**Mus musculus Cbx8, Chromobox protein homolog 8**

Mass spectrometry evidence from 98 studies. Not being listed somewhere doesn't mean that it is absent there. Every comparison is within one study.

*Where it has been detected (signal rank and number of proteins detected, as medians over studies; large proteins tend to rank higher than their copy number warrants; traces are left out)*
primary neurons: rank 1300 of 9200 (1 study)
E0771 cells: rank 1400 of 6000 (1 study)
brain endothelial cells: rank 1900 of 7200 (1 study)
spinal cord stem cell cultures: rank 1900 of 4900 (1 study)
ML-1 cells: rank 2400 of 7000 (1 study)
MH22a cells: rank 2300 of 6300 (1 study)
marginal zone B cells: rank 2100 of 4900 (1 study)
splenic marginal zone B cells: rank 2100 of 4900 (1 study)
mast cells: rank 2500 of 6600 (1 study)
inhibitory forebrain neurons: rank 2000 of 3800 (1 study)
Neuro-2a cells: rank 2700 of 6900 (3 studies, 1500 to 3800)
retina: rank 2300 of 4500 (7 studies, 1200 to 2900)
skeletal muscle: rank 2000 of 3200 (1 study)
neural retina: rank 2800 of 6200 (2 studies, 1700 to 3900)
naive CD4+ T cells: rank 2400 of 4200 (2 studies, 2300 to 2400)
activated CD4+ T cells: rank 2600 of 4600 (2 studies, 2500 to 2600)
mIMCD-3 cells: rank 2600 of 4700 (1 study)
B16 cells: rank 2800 of 5600 (1 study)
GT1-7 cells: rank 2500 of 4200 (1 study)
CD8+ T cells: rank 3200 of 7100 (5 studies, 2800 to 4900)
muscle-tendon junction: rank 2200 of 3400 (1 study)
microglia: rank 3300 of 7000 (5 studies, 2200 to 4300)
induced regulatory T cells: rank 2400 of 3800 (1 study)
cancer-associated fibroblasts: rank 3000 of 5500 (1 study)
spleen B cells: rank 3200 of 5900 (2 studies, 2100 to 4200)
B16-F10 cells: rank 3500 of 7400 (1 study)
glomerulus: rank 3500 of 7400 (2 studies, 3500 to 3600)
cerebellum: rank 3400 of 6900 (1 study)
B cells: rank 2900 of 4700 (2 studies, 1900 to 3900)
LM3 cells: rank 3200 of 5800 (1 study)
MutuDC cells: rank 3500 of 6400 (1 study)
BMA3.1A7 cells: rank 3300 of 5500 (1 study)
MEF cells: rank 3200 of 5100 (1 study)
RAW264.7 cells: rank 3500 of 6200 (1 study)
CD4+ T cells: rank 3900 of 7200 (4 studies, 2700 to 4800)
liver: rank 3900 of 7000 (3 studies, 2600 to 6700)
embryo head: rank 4000 of 7400 (1 study)
cardiac outflow tract: rank 3700 of 6200 (1 study)
spermatocytes: rank 3900 of 7000 (1 study)
LLC cells: rank 3500 of 5500 (1 study)
lymph node T cells: rank 4000 of 7000 (1 study)
pancreatic cancer organoids: rank 3400 of 5100 (1 study)
NIH-3T3 cells: rank 4000 of 6800 (3 studies, 1700 to 4200)
hematopoietic progenitor cells: rank 3900 of 6600 (1 study)
fibroblasts: rank 3900 of 6400 (2 studies, 3300 to 4500)
J774A.1 cells: rank 3800 of 5900 (1 study)
visceral adipose tissue: rank 4700 of 8700 (1 study)
subcutaneous adipose tissue: rank 4800 of 8700 (1 study)
cortical neurons: rank 4000 of 6000 (3 studies, 2500 to 4400)
kidney: rank 4900 of 8700 (2 studies, 3200 to 6600)
thymus: rank 4700 of 8000 (1 study)
immortalized bone marrow-derived macrophages: rank 4200 of 6300 (1 study)
hepatoma cells: rank 5000 of 8600 (1 study)
Th2 cells: rank 4600 of 7200 (1 study)
brown adipose tissue: rank 4900 of 7900 (1 study)
T cells: rank 4800 of 7400 (1 study)
cultured microglia: rank 4600 of 7000 (1 study)
lung fibroblasts: rank 4700 of 7100 (1 study)
embryonic fibroblasts: rank 5100 of 8000 (4 studies, 4200 to 5800)
brain: rank 5800 of 9900 (1 study)
spinal cord macrophages: rank 5600 of 8400 (1 study)
testis: rank 6300 of 9600 (2 studies, 5900 to 6700)
lung: rank 6700 of 9700 (1 study)

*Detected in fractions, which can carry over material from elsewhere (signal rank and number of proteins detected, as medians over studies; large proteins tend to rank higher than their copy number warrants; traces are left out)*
forebrain excitatory neurons, nucleus: rank 640 of 2100 (1 study)
C2C12 cells, nucleus: rank 1100 of 5800 (1 study)

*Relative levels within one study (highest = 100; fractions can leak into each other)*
microglia 100, cultured microglia 7, BV-2 cells 6
fractions of neural stem cells: nucleus 100, whole 34, cytosol 14

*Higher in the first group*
MYCi361 vs untreated, both activated — primary B cells from mouse lymph nodes — 2-fold (n=3)
quizartinib (24 h) vs untreated — mouse Ba/F3 cells expressing FLT3-ITD with the insertion in the juxtamembrane domain — 1.6-fold (n=4)
quizartinib (24 h) vs untreated — mouse Ba/F3 cells expressing FLT3-ITD with the insertion in the tyrosine kinase domain — 1.6-fold (n=4)
24 h starvation vs untreated — cultured Kras-driven mouse cancer cells (PMXS vector control line) — 1.3-fold (n=3)
2i + LIF medium vs serum + LIF medium — 46C mouse embryonic stem cells — 5.3-fold (n=2)
osmotic stress (sucrose 450 mosm/L, 24 h) vs control medium, both mock transfected — mouse embryonic fibroblast (MEF) cells — 1.6-fold (n=5)
4 weeks vs 1 week of age — spleen of C57BL/6J mice — 2.3-fold (n=10)

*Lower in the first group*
activated vs naive — primary B cells from mouse lymph nodes — 3.9-fold (n=3)
anti-CD40 + IL-4 (40 h) vs naive — B cells purified from lymph nodes of adult C57BL/6 mice — 4-fold (n=3)
anti-IgM (40 h) vs naive — B cells purified from lymph nodes of adult C57BL/6 mice — 1.9-fold (n=3)
anti-IgM + anti-CD40 (40 h) vs naive — B cells purified from lymph nodes of adult C57BL/6 mice — 3.2-fold (n=3)
anti-IgM + anti-CD40 + IL-4 (40 h) vs naive — B cells purified from lymph nodes of adult C57BL/6 mice — 3.5-fold (n=3)
anti-IgM + IL-4 (40 h) vs naive — B cells purified from lymph nodes of adult C57BL/6 mice — 4.7-fold (n=3)
4 weeks vs 1 week of age — brain of C57BL/6J mice — 2.1-fold (n=9)
CD3/CD28 stimulation for 48 h vs not stimulated, Foxk1 knockout — CD8+ T cells from wild-type mice — 2.6-fold (n=4)
day 3 vs day 0 of reprogramming, CYLD-deficient — mouse embryonic fibroblasts and early iPSC colonies during reprogramming with Yamanaka factors — 1.9-fold (n=3)
32 °C vs 37 °C, both in 350 mOsm/l medium — quiescent primary lung fibroblasts from mice, grown to confluence in culture — 1.5-fold (n=2)
low arginine vs normal arginine medium, both with GCN2iB — mouse MBEC4 brain microvascular endothelial cells — 1.8-fold (n=3)
zygotene vs leptotene spermatocytes — sorted male germ cells from mouse testis — 7.4-fold (n=3)

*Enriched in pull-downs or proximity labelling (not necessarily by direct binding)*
GST-Zfp697 pull-down vs GST alone — GST pull-downs from nuclear extracts of livers of adult male C57BL/6N mice — quantified only in GST-Zfp697 (n=3)

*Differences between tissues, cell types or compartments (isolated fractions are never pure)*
nucleus vs whole cell input — mouse neural stem cells — 3-fold higher (n=4)
nucleus vs cytosol — mouse neural stem cells — 6.8-fold higher (n=4)
outer nuclear layer vs photoreceptor segments, in control mice — Mus musculus — 5.5-fold higher (n=6)

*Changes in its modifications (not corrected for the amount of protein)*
S164 phosphorylation (Q9QXV1): JAK2 V617F vs wild-type JAK2, both untreated — mouse Ba/F3 pro-B cells expressing JAK2 — 2.9-fold lower (n=4)
S164 phosphorylation (Q9QXV1): Ybx1 shRNA knockdown vs non-targeting shRNA — mouse Ba/F3 pro-B cells expressing JAK2 V617F — 1.9-fold lower (n=4)
S164 phosphorylation (Q9QXV1): quizartinib (24 h) vs untreated — mouse Ba/F3 cells expressing FLT3-ITD with the insertion in the juxtamembrane domain — 1.6-fold higher (n=4)
S229 phosphorylation (Q9QXV1): ruxolitinib and EPO vs EPO alone, wild-type JAK2 — mouse Ba/F3 pro-B cells expressing JAK2 — 3.8-fold lower (n=4)
S229 phosphorylation (Q9QXV1): Ybx1 shRNA knockdown vs non-targeting shRNA — mouse Ba/F3 pro-B cells expressing JAK2 V617F — 1.6-fold higher (n=4)
S238 phosphorylation (Q9QXV1): HBSS starvation (1 h) vs fed DMEM, in ULK1-re-expressing cells — ULK1/ULK2 double knockout mouse embryonic fibroblasts — 1.9-fold lower (n=5)
S284 phosphorylation (Q9QXV1): antimycin A vs untreated, both unstimulated — mouse 3T3-L1 adipocytes differentiated in culture — 1.9-fold lower (n=4)
S284 phosphorylation (Q9QXV1): HBSS starvation (1 h) vs fed DMEM, in ULK1-re-expressing cells — ULK1/ULK2 double knockout mouse embryonic fibroblasts — 3.1-fold lower (n=5)
T237 phosphorylation (Q9QXV1): 32 °C vs 37 °C, both in 350 mOsm/l medium — quiescent primary lung fibroblasts from mice, grown to confluence in culture — 1.6-fold lower (n=2)